## Small polar metabolites in spent medium of Veillonella parvula grown on lactate

Veillonella parvula strain SKV38, carrying an insertion in the xdh (xanthine dehydrogenase) gene, was grown anaerobically in yeast extract and casein digest broth with 50 mM lactate. The cell-free culture supernatant was collected in mid-exponential phase and profiled by hydrophilic-interaction LC-MS. It contains what remains of the medium together with anything the bacteria released.

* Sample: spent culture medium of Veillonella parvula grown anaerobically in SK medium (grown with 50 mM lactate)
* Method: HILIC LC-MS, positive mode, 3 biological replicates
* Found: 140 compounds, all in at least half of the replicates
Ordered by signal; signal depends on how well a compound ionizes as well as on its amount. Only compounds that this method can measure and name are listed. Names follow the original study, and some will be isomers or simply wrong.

Glycerophosphocholine; Betaine; Hypoxanthine; Nicotinic acid; Lys-Ile; Choline; Pantothenic acid; Methionine; His-Ile; Histidine; Arginyl-proline; Ala-Arg; Alanyl-lysine; Val-Arg; N6,N6,N6-Trimethyllysine; Guanosine; N6-Methyladenosine; Tyr-Pro; Glu-Ile; Methionine sulfoxide; Thiamine.
Leu-Phe; Valyl-proline; Thr-Arg; Ser-Pro or Pro-Ser; Seryl-isoleucine; Norharmane; Thr-Ile; Creatinine; N6,N6-Dimethyllysine; Threonyl-Proline; His-Val; Lys-Tyr; Leucyl-Tyrosine; Lysyl-Glycine; His-Phe; Phe-Ile; Asparagine; Cytidine; Lys-Ser; Val-Gln; Pterin.
Lys-Gln; Tyr-Leu; Ile-Met; Deoxyadenosine; Val-His; Carnosine; Citrulline; Glycyl-proline; Ser-Arg; Tyrosyl-Valine; Alanyl-isoleucine; Valyl-Asparagine; Carnitine; Threonyl-Tryptophan; Thr-Tyr; Ser-Thr; Trp-Val; Alanine; Ala-Met; His-Pro; Cytosine.
Trp-Gly; Asparaginyl-arginine; Thr-Thr; N6-Methyllysine; Ala-His; Methionyl-Valine; Threonine; Biotin; N-Acetylarginine; Alanyl-Glutamic acid; Aspartic acid; N-Acetylhistidine; Val-Ser; Ala-Thr or Thr-Ala; N1-Methyl-2-pyridone-5-carboxamide; Ala-Phe; Met-Lys or Lys-Met; N-Acetylgalactosamine; Ser-Trp; Histidinol; Arg-Met.
Phe-Tyr; Phe-Lys; Valyl-Glycine; Serine; Phe-Gly; Ala-Ala; Creatine; Phe-Met; 3-Methylhistidine; N-Acetylglutamic acid; DOPA; N-Monomethylarginine; Pipecolic acid; Agmatine; Taurine; Val-Asp; 5-Methylcytosine; Phe-Trp; Thr-Glu; Ectoine; Urocanic acid.
Lys-Pro; Phenylalanyl-glutamic acid; Tyr-Tyr; N-Acetylhistamine; Tyrosine; Pro-Ala or Ala-Pro; Homocitrulline; 5-Hydroxytryptophan; Myristoleic acid; Thr-Gln; 3-Methoxytyramine; Serotonin; Phe-Thr; Tryptamine; Gly-Arg; Lysine; N6-Acetyllysine; Phe-Ser; Arginine; N-Methylserotonin; Deoxycytidine.
Nicotinuric acid; Proline betaine; Val-Ala; Tyramine; SPB 16:1;O2; Oleoyl ethanolamide; N-Acetylleucine; CAR DC3:0;2Me; Hydroxyproline; SPB 22:1;O2; S-Methylcysteine S-oxide; SPB 16:0;O2; Putrescine; 3-Hydroxynorvaline: found in 2 of 3.

Glycerophosphocholine and betaine dominate, and many dipeptides appear. These are typical constituents of yeast extract and casein digest, so the list largely reflects the growth medium rather than bacterial products.